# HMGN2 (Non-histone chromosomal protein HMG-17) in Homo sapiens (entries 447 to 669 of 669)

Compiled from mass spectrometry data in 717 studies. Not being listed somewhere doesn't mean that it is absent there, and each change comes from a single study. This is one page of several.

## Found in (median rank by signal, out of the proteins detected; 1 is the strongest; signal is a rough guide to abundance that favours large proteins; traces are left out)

HMy2.C1R cells [rank 4800 of 7700 (1 study)]
K029A cells [rank 4500 of 6600 (1 study)]
endothelial colony forming cells [rank 5100 of 8300 (1 study)]
Flp-In T-REx 293 cells [rank 5200 of 8300 (1 study)]
prostate cancer organoids [rank 4800 of 7100 (1 study)]
HUVEC [rank 5300 of 8500 (3 studies, 3500 to 5700)]
lung endothelial cells [rank 5300 of 8500 (1 study)]
iPSC-derived retinal pigment epithelium [rank 5200 of 7600 (1 study)]
brain endothelial cells [rank 5800 of 8500 (1 study)]
kidney endothelial cells [rank 5800 of 8500 (1 study)]
iPSC-derived cardiomyocytes [rank 6800 of 11000 (1 study)]

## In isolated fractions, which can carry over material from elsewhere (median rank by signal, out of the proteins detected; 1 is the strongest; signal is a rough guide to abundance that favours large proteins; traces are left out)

HL-60 cells, nucleus [rank 9 of 1900 (1 study)]
HEK293 cells, nucleoplasm [rank 13 of 3400 (1 study)]
colorectal cancer cell lines, culture medium [rank 17 of 4100 (1 study)]
MDA-MB-231 cells, nucleus [rank 21 of 4600 (1 study)]
RPE1 cells, DNA-protein cross-links [rank 20 of 2200 (1 study)]
UL3 cells, acid-soluble proteins [rank 13 of 340 (1 study)]
HEK293T cells, SDS-insoluble fraction [rank 15 of 280 (1 study)]
SU-DHL-5 cells, chromatin [rank 57 of 3400 (1 study)]
MDA-MB-231 cells, mitochondria [rank 54 of 2100 (1 study)]
H9 embryonic stem cells, acid extractome [rank 13 of 110 (1 study)]
wound fluid, peptide fraction (<30 kDa filtrate) [rank 37 of 840 (1 study)]
neutrophils, neutrophil extracellular traps [rank 33 of 640 (1 study)]
lung cancer cell lines, culture medium [rank 98 of 4100 (1 study)]
T47D cells, mitochondria [rank 77 of 2100 (1 study)]
glioblastoma CUSA fluid, <10 kDa fraction [rank 13 of 57 (1 study)]
U-87 MG cells, histones [rank 36 of 320 (1 study)]
cancer-associated fibroblasts, culture medium [rank 130 of 4100 (1 study)]
K562 cells, lysosomes [rank 130 of 3700 (1 study)]
MCF-7 cells, culture medium [rank 53 of 580 (1 study)]
pancreatic cancer cell lines, culture medium [rank 150 of 4100 (1 study)]
3D bone model, culture medium [rank 110 of 2300 (1 study)]
U2OS cells, nucleus [rank 96 of 1600 (1 study)]
HEK293F cells, nucleus [rank 170 of 5100 (1 study)]
KM12L4a cells, culture medium [rank 140 of 2700 (1 study)]
HEK293 cells, Sarkosyl-soluble fraction [rank 160 of 3300 (1 study)]
breast cancer bone metastatic cells, Dact1 condensates [rank 99 of 1100 (1 study)]
U2OS cells, chromatin [rank 210 of 4400 (2 studies, 180 to 230)]
brain microvascular endothelial cells, culture medium [rank 130 of 1700 (1 study)]
fetal cortex cerebroids, cellular CHAPS-soluble fraction [rank 200 of 2700 (1 study)]
NCI-H2081 cells, culture medium [rank 150 of 1400 (1 study)]
MEG-01 cells, secretome [rank 200 of 2300 (1 study)]
THP-1 macrophages, culture medium [rank 91 of 430 (1 study)]
PANC-1 cells, culture medium [rank 260 of 2800 (1 study)]
MCF-12F cells, mitochondria [rank 240 of 2100 (1 study)]
A549 cells, nucleus [rank 250 of 1500 (1 study)]
OE21 cells, culture medium [rank 240 of 1200 (1 study)]
U2OS cells, SDS-insoluble fraction [rank 220 of 1000 (1 study)]
iPSC-derived cardiac fibroblast matrix, decellularized extracellular matrix [rank 540 of 5700 (1 study)]
MIA PaCa-2 cells, culture medium [rank 400 of 2600 (2 studies, 210 to 590)]
monocyte-derived macrophages, cell surface [rank 240 of 890 (1 study)]
iPSC-derived astrocytes, culture medium [rank 480 of 3100 (1 study)]
pancreatic ductal adenocarcinoma cells, secretome [rank 470 of 3100 (1 study)]
RKO cells, culture medium [rank 410 of 2200 (1 study)]
HCC4018 cells, culture medium [rank 400 of 1500 (1 study)]
NCCIT cells, membranes [rank 620 of 3400 (1 study)]
Jurkat cells, extracellular vesicles [rank 680 of 3600 (1 study)]
HCT116 cells, nucleus [rank 680 of 3500 (1 study)]
HEK293F cells, cytoplasm [rank 880 of 5700 (1 study)]
pancreatic stellate cells, culture medium [rank 620 of 2100 (1 study)]
MCF7 cells, extracellular vesicles [rank 760 of 2600 (1 study)]
glioblastoma cells, mitochondria-associated membranes [rank 1400 of 7500 (1 study)]
RPE1 cells, chromatin [rank 1200 of 4600 (1 study)]

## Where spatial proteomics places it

nucleus [NCI-H2009 cells, liver, HEK293 cells, SGBS adipocytes, SGBS preadipocytes, U2OS cells, iNeurons]
chromatin [THP-1 cells, CFBE41o- cells, A549 cells]

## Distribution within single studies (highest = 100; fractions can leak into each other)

haematopoietic and lymphoid cancer cell lines 100, upper aerodigestive tract cancer cell lines 100, bone cancer cell lines 92, urinary tract cancer cells 70, down to pleura cancer cell lines 18
HCC70 cells 100, MCF7 cells 84, BT-549 cells 74, HCC1187 cells 62, down to SK-BR-3 cells 34
MCF7 cells 100, SUM149PT cells 81, CAL-51 cells 81, MDA-MB-157 cells 77, down to HCC38 cells 42
foreskin fibroblasts 100, embryoid bodies 79, induced pluripotent stem cells 50
HT-29 cells 100, RKO cells 65, induced pluripotent stem cells 44
PL-21 cells 100, OCI-AML3 cells 61, EOL-1 cells 49, U-937 cells 45, down to SD-1 cells 4
HPB-ALL cells 100, 380 cells 95, RPMI-8402 cells 95, P12-ICHIKAWA cells 92, down to TANOUE cells 25
COR-L24 cells 100, SU.86.86 cells 83, TT cells 75, KYSE-270 cells 34
vertebra 100, pelvis 20, skull 18
stromal vascular fraction 100, white adipose tissue 76, adipocytes 33
Huh7 cells 100, PH5CH hepatocytes 89, HLF cells 79, HLE cells 68, down to HepG2 cells 13
colorectal cancer cell lines culture medium 100, lung cancer cell lines culture medium 36, cancer-associated fibroblasts culture medium 31, pancreatic cancer cell lines culture medium 28
SW1990 cells 100, PANC-1 cells 87, Panc 10.05 cells 79, MIA PaCa-2 cells 70, down to AsPC-1 cells 24
Huh7 cells 100, PH5CH cells 88, HLF cells 78, HLE cells 67, down to HepG2 cells 13
fractions of neural stem cells: nucleus 100, whole 9, cytosol 8
MDA-MB-231 cells mitochondria 100, T47D cells mitochondria 68, MCF-12F cells mitochondria 15
MDA-MB-231 cells 100, BT-549 cells 92, MCF10A cells 46

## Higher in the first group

human A549 cells | PR8 wild-type influenza A virus infection vs mock | 1.7x (n=6)
human A549 cells | PR8 virus with NS1 F103/M106 infection vs mock | 1.8x (n=6)
primary human brain astrocytes cultured from healthy cortical tissue | HIV-1 and SARS-CoV-2 co-infection vs mock | 1.7x (n=3)
human BT-549 breast cancer cells vs human MCF-10A breast epithelial cells | BT-549 triple-negative breast cancer cells vs non-tumorigenic MCF-10A cells | 2x (n=9)
human BxPC-3 pancreatic ductal adenocarcinoma cells | RS-35d (20 µM, 24 h) vs DMSO vehicle | 5.1x (n=3)
embryoid bodies differentiated from human hi12 iPSCs vs human hi12 induced pluripotent stem cells | embryoid bodies vs iPSCs | 1.5x (n=3)
embryoid bodies differentiated from human H9 embryonic stem cells vs human H9 embryonic stem cells | embryoid body differentiation vs undifferentiated stem cells | 1.5x (n=3)
esophageal biopsies from people | active eosinophilic esophagitis vs controls without active disease | 1.7x (n=15)
human gingival fibroblasts cultured in vitro | HSV-1 infection 36 h vs 0 h | 2.2x (n=3)
human GSC456 glioblastoma stem cells | YRDC knockdown vs control knockdown, both in high threonine medium | 2x (n=4)
human HCT116 colorectal cancer cells | CSC-enriched spheroids in serum-free 3D culture vs adherent parental cells in serum-containing medium | 3.2x (n=3)
human FreeStyle 293-F (HEK293) suspension cells | AAV5 triple transfection (72 h) vs mock transfection | 1.8x (n=3)
human HEK293 cells | COX6B1 knockout vs wild type | 1.6x (n=3)
human HEK293 cells | ATP5F1B knockout vs wild type | 1.5x (n=3)
human HepG2 cells | simvastatin (25 µM, 48 h) vs vehicle control | 2.2x (n=3, technical repeats)
secretome (conditioned medium) of human Huh-7 cells | 5 uM alpha-amanitin (24 h) vs DMSO control | 1.4x (n=2)
human Huh7 hepatoma cells | 10 mM FAC vs untreated | 2x (n=4)
small extracellular vesicles from the supernatant of human iPSC-derived astrocytes | JC polyomavirus infection (day 14) vs mock infection | 1.9x (n=4)
small extracellular vesicles from the supernatant of human iPSC-derived astrocytes | JC polyomavirus infection (day 21) vs mock infection | 2.8x (n=4)
human Ff-I01 iPSCs differentiated into hepatocyte-like cells in 2D culture | day 4 of differentiation vs day 0 iPSCs | 3.2x (n=2)
human Ff-I01 iPSCs differentiated into hepatocyte-like cells in 2D culture | day 7 of differentiation vs day 0 iPSCs | 8.3x (n=3)
human Ff-I01 iPSCs differentiated into hepatocyte-like cells in 2D culture | day 9 of differentiation vs day 0 iPSCs | 8x (n=3)
human Ff-I01 iPSCs differentiated into hepatocyte-like cells in 2D culture | day 11 of differentiation vs day 0 iPSCs | 8.1x (n=3); this study has 3 more such comparisons
immune cell-depleted cell pellets (tumor, hepatocyte and stromal cells) from liver tissue of patients with hepatocellular carcinoma | hepatocellular carcinoma tumor vs adjacent non-tumorous liver | 4.3x (n=29)
human MDA-MB-231 breast cancer cells | NEDD4 siRNA knockdown vs control siRNA | 1.4x (n=3)
serum-free culture medium of human MDA-MB-231 breast cancer cells | palbociclib (7 days) vs DMSO | 2.3x (n=3)
human MDA-MB-231 breast cancer cells vs human MCF-10A breast epithelial cells | MDA-MB-231 triple-negative breast cancer cells vs non-tumorigenic MCF-10A cells | 2.1x (n=9)
mitochondria isolated from COX4I1-knockout human MOLM-13 leukemia cells | wild-type COX4I1 cDNA vs empty vector | 2.3x (n=3)
human MOLM-14 acute myeloid leukemia cells | 100 nM crenolanib vs DMSO control | 1.5x (n=3)
human iPSC-derived patterned motor neurons | differentiation time point 10 vs time point 1 | 2.9x (n=2)
human PANC-1 pancreatic carcinoma cells | vvDD-IL2 vaccinia virus infection vs mock | 1.4x (n=4)
human PaTu-8988T pancreatic cancer cells | 5 uM brequinar (24 h) vs DMSO | 1.7x (n=3)
human SH-SY5Y neuroblastoma cells | differentiated vs undifferentiated, wild type | 1.7x (n=3)
sonicate fluid from arthroplasty components removed at revision surgery from people | periprosthetic joint infection vs non-infectious arthroplasty failure | 1.7x (n=24)
patient-derived SU-DIPGXIII diffuse midline glioma cells | FB23-2 (8 µM, 24 h) vs DMSO | 4.3x (n=3)
human SW1222 colorectal cancer cells | hypoxia vs normoxia, both at pH 7.4 | 2.4x (n=3)
human THP-1 cells | Semliki Forest virus infection vs mock | 3.7x (n=4)
human naive pluripotent stem cells differentiated in 2D culture toward trophectoderm | 2% DMSO vs N2B27 medium without DMSO | 2x
human U1 promonocytic cells latently infected with HIV-1 | DON plus prostratin vs untreated | 1.6x (n=3)
human U-2 OS osteosarcoma cells | 32 °C vs 37 °C in non-silencing control cells | 1.7x (n=4)
chromatin fraction of human U2OS cells | H2O2 (60 min) vs untreated | 2.1x (n=4)
tissue-engineered human veins | reconditioning with whole blood vs decellularized | 3.7x (n=15)

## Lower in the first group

human 1BR3-hTERT immortalized fibroblasts | 6 Gy irradiation (48 h) vs untreated, in PBRM1 knockout cells | 1.4x (n=2)
human A549 lung adenocarcinoma cells | bleomycin (60 ug/mL, 72 h) vs DMSO control | 1.6x (n=5)
aortic valve tissue from human patients | severe calcific aortic stenosis vs non-stenotic controls | 2.8x (n=9)
primary B cells isolated from human peripheral blood and cultured | EBV infection (2 days) vs uninfected | 1.9x (n=3)
primary B cells isolated from human peripheral blood and cultured | EBV infection (4 days) vs uninfected | 2.6x (n=3)
primary B cells isolated from human peripheral blood and cultured | EBV infection (7 days) vs uninfected | 2.7x (n=3)
primary B cells isolated from human peripheral blood and cultured | EBV infection (14 days) vs uninfected | 2.6x (n=3)
primary B cells isolated from human peripheral blood and cultured | EBV infection (28 days) vs uninfected | 2.1x (n=3)
human Calu-3 cells | SARS-CoV-2 infection (24 h) vs mock | 1.3x (n=3)
differentiated epithelial cells of human colon organoids grown in vitro vs stem cells of human colon organoids grown in vitro | differentiated cells vs stem cells | 2.1x (n=3)
10-week cortical organoids differentiated from human induced pluripotent stem cells vs human induced pluripotent stem cells (UCLiOO017-A-1 line) | cortical organoids (IDMA medium) vs undifferentiated iPSCs | quantified only in iPSC (n=3)
secreted proteins in conditioned medium of cultured human cells | STM METTL3 inhibitor vs DMSO | 1.5x (n=4)
cultured human cells | STM METTL3 inhibitor vs DMSO | 1.3x (n=4)
pan-cytokeratin-positive keratinocytes laser-microdissected from FFPE skin biopsies of people | toxic epidermal necrolysis vs healthy skin | 2.3x (n=5)
acid-extracted nuclear proteins from human H9 embryonic stem cells | naive (passage 12 of conversion) vs primed hESCs | 2.1x (n=4)
acid-extracted nuclear proteins from human H9 embryonic stem cells | passage 9 of conversion vs primed hESCs | 2x (n=4)
human HAP1 cells | IFNα2a vs untreated, in USP18 knockout | 1.8x (n=3)
human HCC827 lung adenocarcinoma cells | gefitinib-resistant HCC827/GR vs parental HCC827 | 1.9x (n=3)
urea-soluble insoluble fraction of human HEK293 cells transfected with huntingtin exon 1 constructs | Httex1 72Q vs Httex1 16Q | 2.4x (n=3)
human HEK293T cells | MG132 vs DMSO in complete medium | 2.1x (n=4)
human HFF-1 foreskin fibroblasts | HCMV infection (72 h) vs mock, in wild-type cells | 1.8x (n=4)
human HFF-1 foreskin fibroblasts | HCMV infection (48 h) vs mock, in ZAP knockout cells | 1.8x (n=4)
human HMC3 microglial cells | Torin2 (24 h) vs DMSO | 1.7x (n=3)
human Hs578T breast cancer cells | CD44 siRNA knockdown vs control | 1.5x (n=3)
human HT29 colorectal cancer cells | PHD2 and GSTP1 double knockout vs control | 5.3x (n=3)
human Huh7 hepatoma cells | 10 mM FAC with copper vs 10 mM FAC alone | 2.2x (n=4)
proliferative early-passage human IMR90 lung fibroblasts | Inflachromene (5 days) vs untreated | 1.6x (n=3)
human IMR90 lung fibroblasts | replicative senescence vs proliferative, both treated with 8 uM Bortezomib for 4 h | 1.6x (n=4)
human induced pluripotent stem cells 201B7 vs human dermal fibroblasts HDF1388 in culture | iPSC 201B7 vs parental dermal fibroblasts | 2x (n=3)
decellularized extracellular matrix deposited by iPSC-derived cardiac fibroblasts | pro-fibrotic conditions (no bFGF, higher seeding density) vs control (bFGF) | 3.4x (n=3)
NP-40-soluble proteins of human K562 cells | heat shock (0 h recovery) vs mock shock | 1.4x (n=3)
human K562 leukemia cells | CDS2 knockout vs control sgRNA | 1.8x (n=4)
lysosomes isolated by Lyso-IP from human K562 CRISPRi cells (total lysosomal extract) | ATP6V1E1 knockdown vs non-targeting control | 2.5x (n=3)
human K562 chronic myeloid leukemia cells and their imatinib-resistant derivative ImR | imatinib-resistant ImR vs parental K562, both drug-free | 1.4x (n=4)
immortalized human KM155C25 skeletal muscle satellite cells | differentiation day 4 (96 h) vs proliferating myoblasts (day -1) | 1.6x (n=3)
RIPA-soluble protein fraction of human liver tissue | severe alcohol-related hepatitis vs healthy liver | 3.2x (n=11)
RIPA-insoluble protein fraction of human liver tissue | severe alcohol-related hepatitis vs healthy liver | 4.1x (n=11)
human LNCaP cells grown in charcoal-stripped serum medium | 10 nM R1881 vs ethanol vehicle | 1.7x (n=3)
human MDA-MB-231 breast cancer cells | palbociclib (7 days) vs DMSO, in serum-containing medium | 2.7x (n=2)
human MDA-MB-231 breast cancer cells | palbociclib (7 days) vs DMSO, serum-free medium for the last 24 h | 2.5x (n=3)
extracellular vesicles secreted by human MOLM-14 acute myeloid leukemia cells | 10 nM crenolanib plus 50 nM HPI-1 vs DMSO control | 1.4x (n=3)
human NCI-H1975 lung carcinoma cells | TGF-beta (24 h) vs unstimulated | 1.7x (n=3)
human N/TERT keratinocytes grown on fibronectin-coated dishes for 96 h | HPV8 E7 expression vs empty vector | 1.7x (n=6)
primary proximal tubular epithelial cells cultured from human kidney | hypoxia (1% O2, 24 h) vs normoxia (20% O2, 24 h) | 1.4x (n=3)
human induced pluripotent stem cell-derived retinal pigment epithelium monolayers | 48 h after enzymatic dissociation vs undissociated monolayer | 1.3x (n=3)
human RPE1 cells arrested in G1 with palbociclib | palbociclib 6 days vs 2 days | 1.9x (n=3)
human RPE1 cells arrested in G1 with palbociclib | palbociclib alone (enlarged) vs palbociclib plus Torin1 for 6 days | 1.7x (n=3)
human RPE1 cells arrested in G1 with palbociclib | enlarged cells vs contact-inhibited cells, both in palbociclib for 6 days | 1.4x (n=3)
human SH-SY5Y neuroblastoma cells | differentiation for 10 days vs undifferentiated, wild type | 2.2x (n=3)
full-thickness skin biopsies from leg wounds of healthy older adults | 7 days after wounding vs 1 day after wounding | 1.8x (n=14)
human THP-1 monocytic cells | LPS (100 ng/ml, 24 h) vs untreated | 4.2x (n=3)
human thymus tissue | type B3 thymoma vs type A thymoma | 4.5x (n=5)
human U-2 OS osteosarcoma cells | CPSF6 knockdown vs non-silencing control, both at 39 °C | 1.6x (n=4)
culture supernatant of human U937 cells | TNF plus Smac mimetic plus IDN-6556 (3 h) vs untreated | 3.8x (n=4)
culture supernatant of human U937 cells | IDN-6556 added to TNF plus Smac mimetic (3 h) | 4.2x (n=4)
human UM-Chor1 chordoma cells expressing Cas9 | TBXT-inhibiting DARPin D4 vs control DARPin E3_5, both with non-targeting sgRNA | 2.3x (n=3)
human UM-Chor1 chordoma cells expressing Cas9 | TBXT-inhibiting DARPin D4 vs control DARPin E3_5, both with IGFBP3 knockout | 1.8x (n=3)
human WI-38 fibroblast cells | aging vs control | 6.3x

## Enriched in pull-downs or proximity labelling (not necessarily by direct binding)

human cerebrospinal fluid peptides in the flow-through of mixed-mode anion exchange glycopeptide enrichment | nanoparticle set A enrichment vs no nanoparticles | 6.5x (n=2)
anti-FLAG pull-downs from human CHLA-266 atypical teratoid rhabdoid tumor cells | 3xFLAG-AMBRA1 pull-down vs 3xFLAG alone | 2.7x (n=5)
EdU-labelled chromatin pull-downs from human cultured cells | 1 µM EdU vs no EdU | 2.2x (n=3)
EdU-labelled chromatin pull-downs from human cultured cells | 50 µM EdU vs no EdU | 4.8x (n=3)
streptavidin pull-downs of mitochondrial fractions from human cultured cells expressing TurboID (BF) fusions | NDUFA9 pull-down vs mitochondrial-targeted control, empty vector, DMSO | 2.6x (n=3)
streptavidin pull-downs of mitochondrial fractions from human cultured cells expressing TurboID (BF) fusions | ATP5A pull-down vs mitochondrial-targeted control, empty vector, DMSO | 2.1x (n=3)
anti-GFP pull-downs from human HCT116 cells | TSR1-GFP pull-down vs untagged control | 4.8x (n=3)
anti-FLAG pull-downs from human HEK293 cells transfected with FLAG-tagged constructs | FLAG-POLR3B R103H pull-down vs empty FLAG vector, both with riluzole | 4.3x (n=3)
streptavidin pull-downs from human HEK293 cells | BirA*Flag-tLT330 pull-down vs BirA*Flag alone | 62x (n=3)
streptavidin pull-downs from human HEK293 cells | tLT330-BirA*Flag pull-down vs BirA*Flag alone | 38x (n=3)
APEX2 proximity-labelling streptavidin pull-downs from human HEK293 Flp-In T-REx cells | APEX2-ULK1 vs APEX2 alone, both with FIP200 siRNA | 23x (n=3)
streptavidin pull-downs of biotinylated proteins from human HEK293T cells | N-terminal BirA-PAX3-FOXO1 proximity labelling vs BirA alone | 3.2x (n=4)
streptavidin pull-downs of biotinylated proteins from human HEK293T cells | C-terminal BirA-PAX3-FOXO1 proximity labelling vs BirA alone | 4.9x (n=4)
streptavidin-bead pull-downs from human HEK293T cell lysate | nucleosome pull-down vs empty beads | 67x (n=3)
streptavidin-bead pull-downs from human HEK293T cell lysate | chromatosome (unmodified H1.2) pull-down vs empty beads | 78x (n=3)
anti-EVI1 RIME pull-downs from human HNT34 cells | EVI1 pull-down vs IgG control | quantified only in EVI1 pull-down (n=2)
anti-FLAG pull-downs from human iPSC-derived neurons | FLAG-Tau V337M pull-down vs no-tag control | 2.7x (n=8)
EdU-labelled nascent chromatin captured by iPOC from human U2OS cells | EdU-labelled nascent chromatin capture vs no-EdU control | 11x (n=6)

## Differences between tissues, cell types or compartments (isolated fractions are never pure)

Homo sapiens A549 cells | late vs early endosomes, infected without amphotericin B | 2.2x higher (n=3)
Homo sapiens | primary adipocytes vs stromal vascular fraction | 3x lower (n=7)
Homo sapiens culture medium | CAF secretome vs colorectal cancer cell secretome | 2.3x lower (n=9)
Homo sapiens CD4+ T cells | nucleus vs cytosol, resting cells | 24x higher (n=3)
Homo sapiens | CD8+ T cells vs B cells | 2.3x lower (n=4)
Homo sapiens | cultured fibroblasts vs cultured keratinocytes | 12x lower (n=5)
Homo sapiens | fibroblasts vs iPSCs | 1.8x higher (n=3)
Homo sapiens | HCT116 vs HCT15 cells, both with BSA vehicle | 2.1x lower (n=6)
Homo sapiens HEK293F cells | nuclear fraction vs cytoplasmic fraction | 7x higher (n=4)
Homo sapiens | HepG2 cells vs PH5CH hepatocytes | 5.7x lower (n=3)
Homo sapiens | HT-29 cells vs iPSCs | 2.2x higher (n=3)
sorted cells of the IDH1-mutant astrocytoma-derived line LGG275 after growth factor withdrawal | CD44-negative GLAST-negative oligodendrocyte-like cells vs CD44-positive GLAST-positive astrocyte-like cells | 1.6x higher (n=3)
human neural stem cells | nucleus vs whole cell input | 10x higher (n=4)
human neural stem cells | nucleus vs cytosol | 13x higher (n=4)
Homo sapiens | hSYN1::dTomato+ neurons vs SOX2::EGFP+ progenitors at day 60 | 1.6x lower (n=3)
Homo sapiens | hSYN1::dTomato+ neurons vs SOX2::EGFP+ progenitors at day 90 | 1.5x lower (n=3)
Homo sapiens | hSYN1::dTomato+ neurons vs SOX2::EGFP+ progenitors at day 120 | 1.4x lower (n=3)
Homo sapiens | PC3 vs 22RV1 cells, both vehicle controls in full medium | 4.8x lower (n=2)
Homo sapiens | RKO cells vs iPSCs | 1.5x higher (n=3)
Homo sapiens | skull vs vertebra | 5.5x lower (n=15)

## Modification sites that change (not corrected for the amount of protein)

S29 phosphorylation (P05204): human Jurkat T cells | activation for 18 h vs unstimulated | 3.3x lower (n=3)
S29 phosphorylation (P05204): human PANC-1 pancreatic carcinoma cells | vvDD-IL2 vaccinia virus infection vs mock | 1.7x lower (n=4)
T77 phosphorylation (P05204): human PANC-1 pancreatic carcinoma cells | vvDD-IL2 vaccinia virus infection vs mock | 1.5x higher (n=4)